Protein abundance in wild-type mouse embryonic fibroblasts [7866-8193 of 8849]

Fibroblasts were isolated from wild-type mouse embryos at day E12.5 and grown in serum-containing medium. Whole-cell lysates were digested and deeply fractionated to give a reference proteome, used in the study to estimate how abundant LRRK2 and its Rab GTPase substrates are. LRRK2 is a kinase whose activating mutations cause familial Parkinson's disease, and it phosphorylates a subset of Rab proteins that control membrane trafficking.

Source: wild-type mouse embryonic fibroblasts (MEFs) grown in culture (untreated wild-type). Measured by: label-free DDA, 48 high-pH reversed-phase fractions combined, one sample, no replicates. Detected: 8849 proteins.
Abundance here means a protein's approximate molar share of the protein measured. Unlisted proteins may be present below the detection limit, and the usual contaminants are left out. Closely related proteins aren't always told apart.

rank	symbol	protein_id	protein	share (ppm)
7866	Dchs1	E9PVD3	Protocadherin-16	0.84
7867	Spag5	Q7TME2	Sperm-associated antigen 5	0.84
7868	Arhgap19	Q8BRH3	Rho GTPase-activating protein 19	0.84
7869	Sh3rf3	Q8C120	E3 ubiquitin-protein ligase SH3RF3	0.84
7870	Cptp	Q8BS40	Ceramide-1-phosphate transfer protein	0.84
7871	Fbxo7	Q3U7U3	F-box only protein 7	0.84
7872	Tiam1	Q60610	Rho guanine nucleotide exchange factor TIAM1	0.84
7873	Derpc	P0CG14	Decreased expression in renal and prostate cancer protein	0.84
7874	Epha3	P29319	Ephrin type-A receptor 3	0.84
7875	Celsr3	Q91ZI0	Cadherin EGF LAG seven-pass G-type receptor 3	0.84
7876	Vrk3	Q8K3G5	Serine/threonine-protein kinase VRK3	0.84
7877	Shkbp1	Q6P7W2	SH3KBP1-binding protein 1	0.84
7878	Trim11	Q99PQ2	E3 ubiquitin-protein ligase TRIM11	0.83
7879	Ift88	Q61371	Intraflagellar transport protein 88 homolog	0.83
7880	St8sia4	Q64692	CMP-N-acetylneuraminate-poly-alpha-2,8-sialyltransferase	0.83
7881	Azin1	O35484	Antizyme inhibitor 1	0.83
7882	Sgsm3	Q8VCZ6	Small G protein signaling modulator 3	0.83
7883	Megf8	P60882	Multiple epidermal growth factor-like domains protein 8	0.83
7884	Rxylt1	Q8VDX6	Ribitol-5-phosphate xylosyltransferase 1	0.83
7885	Cdan1	Q8CC12	Codanin-1	0.83
7886	Rreb1	Q3UH06	Ras-responsive element-binding protein 1	0.83
7887	Klhl20	Q8VCK5	Kelch-like protein 20	0.83
7888	Chst15	Q91XQ5	Carbohydrate sulfotransferase 15	0.82
7889	Ash1l	Q99MY8	Histone-lysine N-methyltransferase ASH1L	0.82
7890	Dtl	Q3TLR7	Denticleless protein homolog	0.82
7891	Slc41a2	Q8BYR8	Solute carrier family 41 member 2	0.82
7892	Cenpl	Q3U3S3	Centromere protein L	0.82
7893	Zbtb20	Q8K0L9	Zinc finger and BTB domain-containing protein 20	0.82
7894	Gzf1	Q4VBD9	GDNF-inducible zinc finger protein 1	0.82
7895	Rnf187	Q8BFX1	E3 ubiquitin-protein ligase RNF187	0.81
7896	Pfkfb4	Q6DTY7	6-phosphofructo-2-kinase/fructose-2,6-bisphosphatase 4	0.81
7897	Tppp3	Q9CRB6	Tubulin polymerization-promoting protein family member 3	0.81
7898	Boc	Q6AZB0	Brother of CDO	0.81
7899	Mlxip	Q2VPU4	MLX-interacting protein	0.81
7900	Nxt2	Q3UNA4	NTF2-related export protein 2	0.81
7901	Mfsd3	Q5U419	Major facilitator superfamily domain-containing protein 3	0.81
7902	Slc35c2	Q8VCX2	Solute carrier family 35 member C2	0.81
7903	Fchsd1	Q6PFY1	F-BAR and double SH3 domains protein 1	0.81
7904	Qpct	Q9CYK2	Glutaminyl-peptide cyclotransferase	0.81
7905	Mtfr2	Q8VED8	Mitochondrial fission regulator 2	0.81
7906	Tm7sf2	Q71KT5	Delta(14)-sterol reductase TM7SF2	0.81
7907	Snapc2	Q91XA5	snRNA-activating protein complex subunit 2	0.8
7908	Pank1	Q8K4K6	Pantothenate kinase 1	0.8
7909	P3h2	Q8CG71	Prolyl 3-hydroxylase 2	0.8
7910	Ccdc117	Q6PB51	Coiled-coil domain-containing protein 117	0.8
7911	Cry2	Q9R194	Cryptochrome-2	0.8
7912	Apbb1	Q9QXJ1	Amyloid beta precursor protein binding family B member 1	0.8
7913	Tsen2	Q6P7W5	tRNA-splicing endonuclease subunit Sen2	0.8
7914	Hspb7	P35385	Heat shock protein beta-7	0.8
7915	Znf703	P0CL69	Zinc finger protein 703	0.8
7916	Apc	Q61315	Adenomatous polyposis coli protein	0.8
7917	Nopchap1	Q9CX66	NOP protein chaperone 1	0.8
7918	Pik3cg	Q9JHG7	Phosphatidylinositol 4,5-bisphosphate 3-kinase catalytic subunit gamma isoform	0.8
7919	Ticam1	Q80UF7	TIR domain-containing adapter molecule 1	0.8
7920	Slc16a10	Q3U9N9	Monocarboxylate transporter 10	0.79
7921	Cdk5rap1	Q8BTW8	Mitochondrial tRNA methylthiotransferase CDK5RAP1	0.79
7922	Acp3	Q8CE08	Prostatic acid phosphatase	0.79
7923	Cdkn2aipnl	Q9D211	CDKN2AIP N-terminal-like protein	0.79
7924	Cracd	Q5PR69	Capping protein-inhibiting regulator of actin dynamics	0.79
7925	Dagla	Q6WQJ1	Diacylglycerol lipase-alpha	0.79
7926	Raver2	Q7TPD6	Ribonucleoprotein PTB-binding 2	0.78
7927	Mmp23	O88676	Matrix metalloproteinase-23	0.78
7928	Prelid3b	Q9CYY7	PRELI domain containing protein 3B	0.78
7929	Znf664	Q4VA44	Zinc finger protein 664	0.78
7930	Wsb2	O54929	WD repeat and SOCS box-containing protein 2	0.78
7931	Gnb5	P62881	Guanine nucleotide-binding protein subunit beta-5	0.78
7932	Galnt11	Q921L8	Polypeptide N-acetylgalactosaminyltransferase 11	0.78
7933	Dnaaf2	Q8BPI1	Protein kintoun	0.78
7934	Midn	Q3TPJ7	Midnolin	0.77
7935	Fktn	Q8R507	Ribitol-5-phosphate transferase FKTN	0.77
7936	Slc26a2	Q62273	Sulfate transporter	0.77
7937	Erc2	Q6PH08	ERC protein 2	0.77
7938	Pde10a	Q8CA95	cAMP and cAMP-inhibited cGMP 3',5'-cyclic phosphodiesterase 10A	0.77
7939	Kdm5a	Q3UXZ9	Lysine-specific demethylase 5A	0.77
7940	Znf827	Q505G8	Zinc finger protein 827	0.77
7941	Gdf2	Q9WV56	Growth/differentiation factor 2	0.77
7942	Ccng1	P51945	Cyclin-G1	0.76
7943	Fbxl3	Q8C4V4	F-box/LRR-repeat protein 3	0.76
7944	Ofd1	Q80Z25	Centriole and centriolar satellite protein OFD1	0.76
7945	Plcb1	Q9Z1B3	1-phosphatidylinositol 4,5-bisphosphate phosphodiesterase beta-1	0.76
7946	Lpin1	Q91ZP3	Phosphatidate phosphatase LPIN1	0.76
7947	Kat14	Q8CID0	Cysteine-rich protein 2-binding protein	0.76
7948	Ficd	Q8BIX9	Protein adenylyltransferase FICD	0.76
7949	Stab1	Q8R4Y4	Stabilin-1	0.76
7950	Ihh	P97812	Indian hedgehog protein	0.76
7951	Rev3l	Q61493	DNA polymerase zeta catalytic subunit	0.76
7952	Mef2a/Mef2c	Q60929	Myocyte-specific enhancer factor 2A	0.75
7953	Tmem120b	Q3TA38	Transmembrane protein 120B	0.75
7954	Nlgn2/Nlgn1	Q69ZK9	Neuroligin-2	0.75
7955	Malt1	Q2TBA3	Mucosa-associated lymphoid tissue lymphoma translocation protein 1 homolog	0.75
7956	Rcor3	Q6PGA0	REST corepressor 3	0.75
7957	Cenpo	Q8K015	Centromere protein O	0.75
7958	Cadm4	Q8R464	Cell adhesion molecule 4	0.75
7959	Cbln2	Q8BGU2	Cerebellin-2	0.75
7960	Dnajc30	P59041	DnaJ homolog subfamily C member 30, mitochondrial	0.75
7961	Prag1	Q571I4	Inactive tyrosine-protein kinase PRAG1	0.75
7962	Ankrd13c	Q3UX43	Ankyrin repeat domain-containing protein 13C	0.74
7963	Dmpk	P54265	Myotonin-protein kinase	0.74
7964	Pck1	Q9Z2V4	Phosphoenolpyruvate carboxykinase, cytosolic [GTP]	0.74
7965	D2hgdh	Q8CIM3	D-2-hydroxyglutarate dehydrogenase, mitochondrial	0.74
7966	Rad51b	O35719	DNA repair protein RAD51 homolog 2	0.74
7967	Fam135a	Q6NS59	Protein FAM135A	0.74
7968	Mms22l	B1AUR6	Protein MMS22-like	0.74
7969	Dcaf10	A2AKB9	DDB1- and CUL4-associated factor 10	0.74
7970	Znf318	Q99PP2	Zinc finger protein 318	0.74
7971	Clcn2	Q9R0A1	Chloride channel protein 2	0.73
7972	Vav3	Q9R0C8	Guanine nucleotide exchange factor VAV3	0.73
7973	Lyst	P97412	Lysosomal-trafficking regulator	0.73
7974	Wwp2	Q9DBH0	NEDD4-like E3 ubiquitin-protein ligase WWP2	0.73
7975	Wsb1	O54927	WD repeat and SOCS box-containing protein 1	0.73
7976	Pacrgl	Q9D3X5	PACRG-like protein	0.73
7977	B4galt2	Q9Z2Y2	Beta-1,4-galactosyltransferase 2	0.73
7978	Ptpn3	A2ALK8	Tyrosine-protein phosphatase non-receptor type 3	0.73
7979	Znf609	Q8BZ47	Zinc finger protein 609	0.73
7980	Tmem248	Q3TBN1	Transmembrane protein 248	0.73
7981	Rbm18	Q9CR83	Probable RNA-binding protein 18	0.73
7982	Socs2	O35717	Suppressor of cytokine signaling 2	0.73
7983	Gab2	Q9Z1S8	GRB2-associated-binding protein 2	0.73
7984	Hydin	Q80W93	Hydrocephalus-inducing protein	0.72
7985	Usp6nl	Q80XC3	USP6 N-terminal-like protein	0.72
7986	Cep44	Q5HZK1	Centrosomal protein of 44 kDa	0.72
7987	Sbspon	Q3UPR9	Somatomedin-B and thrombospondin type-1 domain-containing protein	0.72
7988	Plcl2	Q8K394	Inactive phospholipase C-like protein 2	0.72
7989	Lrrk1	Q3UHC2	Leucine-rich repeat serine/threonine-protein kinase 1	0.71
7990	Ttc8	Q8VD72	Tetratricopeptide repeat protein 8	0.71
7991	Upb1	Q8VC97	Beta-ureidopropionase	0.71
7992	Cbx6	Q9DBY5	Chromobox protein homolog 6	0.71
7993	Mapda	Q80SY6	N6-Methyl-AMP deaminase	0.71
7994	Ndnf	Q8C119	Protein NDNF	0.71
7995	Rai1	Q61818	Retinoic acid-induced protein 1	0.71
7996	Vwf	Q8CIZ8	von Willebrand factor	0.7
7997	Tprn	A2AI08	Taperin	0.7
7998	Tcp11l2	Q8K1H7	T-complex protein 11-like protein 2	0.7
7999	Ntn4	Q9JI33	Netrin-4	0.7
8000	Bnc2	Q8BMQ3	Zinc finger protein basonuclin-2	0.7
8001	Pygm	Q9WUB3	Glycogen phosphorylase, muscle form	0.7
8002	Ppp1r1a	Q9ERT9	Protein phosphatase 1 regulatory subunit 1A	0.7
8003	Hoxa13	Q62424	Homeobox protein Hox-A13	0.7
8004	Piga	Q64323	Phosphatidylinositol N-acetylglucosaminyltransferase subunit A	0.7
8005	Hnmt	Q91VF2	Histamine N-methyltransferase	0.7
8006	Cep68	Q8C0D9	Centrosomal protein of 68 kDa	0.7
8007	Oser1	Q9D722	Oxidative stress-responsive serine-rich protein 1	0.7
8008	Bard1	O70445	BRCA1-associated RING domain protein 1	0.7
8009	Ica1	P97411	Islet cell autoantigen 1	0.7
8010	Madd	Q80U28	MAP kinase-activating death domain protein	0.7
8011	Tyk2	Q9R117	Non-receptor tyrosine-protein kinase TYK2	0.7
8012	Adam23	Q9R1V7	Disintegrin and metalloproteinase domain-containing protein 23	0.69
8013	Scarb1	Q61009	Scavenger receptor class B member 1	0.69
8014	Bud13	Q8R149	BUD13 homolog	0.69
8015	Cntrl	A2AL36	Centriolin	0.69
8016	Pkp1	P97350	Plakophilin-1	0.69
8017	Pkmyt1	Q9ESG9	Membrane-associated tyrosine- and threonine-specific cdc2-inhibitory kinase	0.69
8018	Tctn2	Q2MV57	Tectonic-2	0.69
8019	Slc25a39	Q9D8K8	Mitochondrial glutathione transporter SLC25A39	0.69
8020	Rap1gap	A2ALS5	Rap1 GTPase-activating protein 1	0.69
8021	Il3ra	P26952	Interleukin-3 receptor subunit alpha	0.69
8022	Cyp2u1	Q9CX98	Cytochrome P450 2U1	0.68
8023	Lsamp	Q8BLK3	Limbic system-associated membrane protein	0.68
8024	Ppm1e	Q80TL0	Protein phosphatase 1E	0.68
8025	Snai2/Snai3	P97469	Zinc finger protein SNAI2	0.68
8026	Marchf7	Q9WV66	E3 ubiquitin-protein ligase MARCHF7	0.68
8027	Spred3	Q6P6N5	Sprouty-related, EVH1 domain-containing protein 3	0.68
8028	Ppp2r3c	Q9JK24	Serine/threonine-protein phosphatase 2A regulatory subunit B'' subunit gamma	0.68
8029	Peg10	Q7TN75	Retrotransposon-derived protein PEG10	0.68
8030	Fam169a	Q5XG69	Soluble lamin-associated protein of 75 kDa	0.68
8031	Rhbdf2	Q80WQ6	Inactive rhomboid protein 2	0.68
8032	Lig4	Q8BTF7	DNA ligase 4	0.68
8033	Ezh1	P70351	Histone-lysine N-methyltransferase EZH1	0.68
8034	Ivl	P48997	Involucrin	0.68
8035	Shprh	Q7TPQ3	E3 ubiquitin-protein ligase SHPRH	0.68
8036	Gen1	Q8BMI4	Flap endonuclease GEN homolog 1	0.67
8037	Chst2	Q80WV3	Carbohydrate sulfotransferase 2	0.67
8038	Pirb	P97484	Paired immunoglobulin-like receptor B	0.67
8039	Dmxl2	Q8BPN8	DmX-like protein 2	0.67
8040	Ubxn2b	Q0KL01	UBX domain-containing protein 2B	0.67
8041	Hapstr1	Q14AM7	HUWE1-associated protein modifying stress responses	0.67
8042	Plekhh3	Q8VCE9	Pleckstrin homology domain-containing family H member 3	0.67
8043	Alox5	P48999	Polyunsaturated fatty acid 5-lipoxygenase	0.67
8044	Arl5b	Q9D4P0	ADP-ribosylation factor-like protein 5B	0.67
8045	Clspn	Q80YR7	Claspin	0.67
8046	Abcc10	Q8R4P9	ATP-binding cassette sub-family C member 10	0.67
8047	Alkbh4	Q9D8F1	Alpha-ketoglutarate-dependent dioxygenase alkB homolog 4	0.67
8048	Dxo	O70348	Decapping and exoribonuclease protein	0.67
8049	Tmem17	Q8K0U3	Transmembrane protein 17	0.67
8050	Naa60	Q9DBU2	N-alpha-acetyltransferase 60	0.67
8051	Mark4	Q8CIP4	MAP/microtubule affinity-regulating kinase 4	0.67
8052	Adnp2	Q8CHC8	Activity-dependent neuroprotector homeobox protein 2	0.66
8053	Gmcl1	Q920G9	Germ cell-less protein-like 1	0.66
8054	Capn5	O08688	Calpain-5	0.66
8055	Arrdc3	Q7TPQ9	Arrestin domain-containing protein 3	0.66
8056	Caap1	Q8VDY9	Caspase activity and apoptosis inhibitor 1	0.66
8057	Znf131	Q8K3J5	Zinc finger protein 131	0.66
8058	Snrk	Q8VDU5	SNF-related serine/threonine-protein kinase	0.66
8059	Btbd3	P58545	BTB/POZ domain-containing protein 3	0.66
8060	Kif21b	Q9QXL1	Kinesin-like protein KIF21B	0.66
8061	Entpd2	O55026	Ectonucleoside triphosphate diphosphohydrolase 2	0.66
8062	Znf639	Q99KZ6	Zinc finger protein 639	0.66
8063	Smox	Q99K82	Spermine oxidase	0.65
8064	Hps4	Q99KG7	BLOC-3 complex member HPS4	0.65
8065	Aff1	O88573	AF4/FMR2 family member 1	0.65
8066	Tnks2	Q3UES3	Poly [ADP-ribose] polymerase tankyrase-2	0.65
8067	Ppp1r16a	Q923M0	Protein phosphatase 1 regulatory subunit 16A	0.65
8068	Wnt11	P48615	Protein Wnt-11	0.65
8069	Fbh1	Q8K2I9	F-box DNA helicase 1	0.65
8070	Bbs9	Q811G0	Protein PTHB1	0.65
8071	B1ARW8	B1ARW8	Uncharacterized protein C1orf122 homolog	0.65
8072	Lcor	Q6ZPI3	Ligand-dependent corepressor	0.64
8073	Setd1b	Q8CFT2	Histone-lysine N-methyltransferase SETD1B	0.64
8074	Rnf26	Q8BUH7	E3 ubiquitin-protein ligase RNF26	0.64
8075	Fancc	P50652	Fanconi anemia group C protein homolog	0.64
8076	Sgo2a	Q7TSY8	Shugoshin 2A	0.64
8077	Lcp2	Q60787	Lymphocyte cytosolic protein 2	0.64
8078	Six5	P70178	Homeobox protein SIX5	0.64
8079	Ggt5	Q9Z2A9	Glutathione hydrolase 5 proenzyme	0.64
8080	Nfam1	Q8R4V1	NFAT activation molecule 1	0.64
8081	Mapk8ip3	Q9ESN9	C-Jun-amino-terminal kinase-interacting protein 3	0.64
8082	Znf580	Q9DB38	Zinc finger protein 580	0.64
8083	Clk1	P22518	Dual specificity protein kinase CLK1	0.64
8084	Kdm2b	Q6P1G2	Lysine-specific demethylase 2B	0.64
8085	Emilin3	P59900	EMILIN-3	0.64
8086	Uroc1	Q8VC12	Urocanate hydratase	0.64
8087	Dnajc18	Q9CZJ9	DnaJ homolog subfamily C member 18	0.64
8088	Lrp5	Q91VN0	Low-density lipoprotein receptor-related protein 5	0.63
8089	St7l	Q8K4P7	Suppressor of tumorigenicity 7 protein-like	0.63
8090	Fign	Q9ERZ6	Fidgetin	0.63
8091	Siah2	Q06986	E3 ubiquitin-protein ligase SIAH2	0.63
8092	Nhsl3	A2A7S8	NHS-like protein 3	0.63
8093	Ppp3cc	P48455	Serine/threonine-protein phosphatase 2B catalytic subunit gamma isoform	0.63
8094	Mr1	Q8HWB0	Major histocompatibility complex class I-related protein 1	0.63
8095	Fgfrl1	Q91V87	Fibroblast growth factor receptor-like 1	0.63
8096	Arap3	Q8R5G7	Arf-GAP with Rho-GAP domain, ANK repeat and PH domain-containing protein 3	0.63
8097	Znf689	Q8BKK5	Zinc finger protein 689	0.63
8098	Josd1	Q9DBJ6	Josephin-1	0.63
8099	Klhdc8b	Q9D2D9	Kelch domain-containing protein 8B	0.62
8100	Trmt44	Q9D2Q2	Probable tRNA (uracil-O(2)-)-methyltransferase	0.62
8101	Nr2c1	Q505F1	Nuclear receptor subfamily 2 group C member 1	0.62
8102	Syt5	Q9R0N5	Synaptotagmin-5	0.62
8103	Myo5b	P21271	Unconventional myosin-Vb	0.62
8104	Ppp1r3f	Q9JIG4	Protein phosphatase 1 regulatory subunit 3F	0.62
8105	St3gal3	P97325	CMP-N-acetylneuraminate-beta-1,4-galactoside alpha-2,3-sialyltransferase	0.62
8106	Napsa	O09043	Napsin-A	0.62
8107	Adamts5	Q9R001	A disintegrin and metalloproteinase with thrombospondin motifs 5	0.62
8108	Bbx	Q8VBW5	HMG box transcription factor BBX	0.61
8109	Klhl13	Q80TF4	Kelch-like protein 13	0.61
8110	Map3k6	Q9WTR2	Mitogen-activated protein kinase kinase kinase 6	0.61
8111	Rapgef3	Q8VCC8	Rap guanine nucleotide exchange factor 3	0.61
8112	Mtmr11	Q3V1L6	Myotubularin-related protein 11	0.61
8113	Myorg	Q69ZQ1	Myogenesis-regulating glycosidase	0.61
8114	Senp6	Q6P7W0	Sentrin-specific protease 6	0.61
8115	Llgl2	Q3TJ91	LLGL scribble cell polarity complex component 2	0.61
8116	B3gnt9	Q8VI16	UDP-GlcNAc:betaGal beta-1,3-N-acetylglucosaminyltransferase 9	0.61
8117	Sapcd2	Q9D818	Suppressor APC domain-containing protein 2	0.61
8118	Lpar4	Q8BLG2	Lysophosphatidic acid receptor 4	0.61
8119	Spice1	Q8C804	Spindle and centriole-associated protein 1	0.61
8120	Pcgf5	Q3UK78	Polycomb group RING finger protein 5	0.61
8121	Zhx2	Q8C0C0	Zinc fingers and homeoboxes protein 2	0.61
8122	Mtmr4	Q91XS1	Phosphatidylinositol-3,5-bisphosphate 3-phosphatase MTMR4	0.61
8123	Nsd1	O88491	Histone-lysine N-methyltransferase, H3 lysine-36 specific	0.61
8124	Lifr	P42703	Leukemia inhibitory factor receptor	0.61
8125	Kif18b	Q6PFD6	Kinesin-like protein KIF18B	0.61
8126	Rfx5	Q9JL61	DNA-binding protein Rfx5	0.61
8127	Heg1	E9Q7X6	Protein HEG homolog 1	0.6
8128	Slitrk4	Q810B8	SLIT and NTRK-like protein 4	0.6
8129	Phc1	Q64028	Polyhomeotic-like protein 1	0.6
8130	Ror1	Q9Z139	Inactive tyrosine-protein kinase transmembrane receptor ROR1	0.6
8131	Szt2	A2A9C3	KICSTOR complex protein SZT2	0.6
8132	Plcl1	Q3USB7	Inactive phospholipase C-like protein 1	0.6
8133	Gpc3	Q8CFZ4	Glypican-3	0.6
8134	Zfhx3	Q61329	Zinc finger homeobox protein 3	0.6
8135	Polm	Q9JIW4	DNA-directed DNA/RNA polymerase mu	0.6
8136	Apc2	Q9Z1K7	Adenomatous polyposis coli protein 2	0.6
8137	Klf4	Q60793	Krueppel-like factor 4	0.6
8138	Znf48	Q3US17	Zinc finger protein 48	0.6
8139	Rad51d	O55230	DNA repair protein RAD51 homolog 4	0.6
8140	Radx	Q8C779	RPA-related protein RADX	0.6
8141	Tmco6	Q8BQX5	Transmembrane and coiled-coil domain-containing protein 6	0.6
8142	Nek4	Q9Z1J2	Serine/threonine-protein kinase Nek4	0.59
8143	Xdh	Q00519	Xanthine dehydrogenase/oxidase	0.59
8144	Scaf1	Q5U4C3	Splicing factor, arginine/serine-rich 19	0.59
8145	Faap100	A2ACJ2	Fanconi anemia core complex-associated protein 100	0.59
8146	Fcgr1	P26151	High affinity immunoglobulin gamma Fc receptor I	0.59
8147	Tmem35a	Q9D328	Novel acetylcholine receptor chaperone	0.59
8148	Srpx2	Q8R054	Sushi repeat-containing protein SRPX2	0.59
8149	Slc35c1	Q8BLX4	GDP-fucose transporter 1	0.59
8150	Frmd5	Q6P5H6	FERM domain-containing protein 5	0.59
8151	Phospho1	Q8R2H9	Phosphoethanolamine/phosphocholine phosphatase	0.59
8152	Zc3h3	Q8CHP0	Zinc finger CCCH domain-containing protein 3	0.59
8153	Taf4b	G5E8Z2	Transcription initiation factor TFIID subunit 4B	0.59
8154	Map3k1	P53349	Mitogen-activated protein kinase kinase kinase 1	0.59
8155	Prex1	Q69ZK0	Phosphatidylinositol 3,4,5-trisphosphate-dependent Rac exchanger 1 protein	0.59
8156	Gtf3a	Q8VHT7	Transcription factor IIIA	0.59
8157	Msl2	Q69ZF8	E3 ubiquitin-protein ligase MSL2	0.59
8158	Osgepl1	Q6PEB4	tRNA N6-adenosine threonylcarbamoyltransferase, mitochondrial	0.59
8159	Fut10	Q5F2L2	GDP-fucose protein O-fucosyltransferase 3	0.59
8160	Taf8	Q9EQH4	Transcription initiation factor TFIID subunit 8	0.58
8161	Rffl	Q6ZQM0	E3 ubiquitin-protein ligase rififylin	0.58
8162	Dlg2	Q91XM9	Disks large homolog 2	0.58
8163	Ccdc88c	Q6VGS5	Protein Daple	0.58
8164	Apba2	P98084	Amyloid-beta A4 precursor protein-binding family A member 2	0.58
8165	Gmeb1	Q9JL60	Glucocorticoid modulatory element-binding protein 1	0.58
8166	Adamtsl1	Q8BLI0	ADAMTS-like protein 1	0.58
8167	Tasor2	Q5DTT3	Protein TASOR 2	0.58
8168	Znf687	Q9D2D7	Zinc finger protein 687	0.58
8169	Cdca2	Q14B71	Cell division cycle-associated protein 2	0.58
8170	Fbxw5	Q9QXW2	F-box/WD repeat-containing protein 5	0.58
8171	Wtip	Q7TQJ8	Wilms tumor protein 1-interacting protein	0.58
8172	Irak3	Q8K4B2	Interleukin-1 receptor-associated kinase 3	0.58
8173	Mettl15	Q9DCL4	12S rRNA N(4)-cytidine methyltransferase METTL15	0.58
8174	Cry1	P97784	Cryptochrome-1	0.58
8175	Wfikkn2	Q7TQN3	WAP, Kazal, immunoglobulin, Kunitz and NTR domain-containing protein 2	0.57
8176	Matn1	P51942	Matrilin-1	0.57
8177	Garnl3	Q3V0G7	GTPase-activating Rap/Ran-GAP domain-like protein 3	0.57
8178	Rad54b	Q6PFE3	DNA repair and recombination protein RAD54B	0.57
8179	Sdccag8	Q80UF4	Serologically defined colon cancer antigen 8 homolog	0.57
8180	Fgd4	Q91ZT5	FYVE, RhoGEF and PH domain-containing protein 4	0.57
8181	Cntln	A2AM05	Centlein	0.57
8182	Ksr1	Q61097	Kinase suppressor of Ras 1	0.57
8183	Adcy9	P51830	Adenylate cyclase type 9	0.57
8184	Podxl2	Q8CAE9	Podocalyxin-like protein 2	0.57
8185	Enpp3	Q6DYE8	Ectonucleotide pyrophosphatase/phosphodiesterase family member 3	0.57
8186	Klf3	Q60980	Krueppel-like factor 3	0.56
8187	Plekhm3	Q8BM47	Pleckstrin homology domain-containing family M member 3	0.56
8188	Msl1	Q6PDM1	Male-specific lethal 1 homolog	0.56
8189	Adcy2	Q80TL1	Adenylate cyclase type 2	0.56
8190	Tmem94	Q7TSH8	Transmembrane protein 94	0.56
8191	Lama3	Q61789	Laminin subunit alpha-3	0.56
8192	Top3a	O70157	DNA topoisomerase 3-alpha	0.56
8193	Kmt2b	O08550	Histone-lysine N-methyltransferase 2B	0.56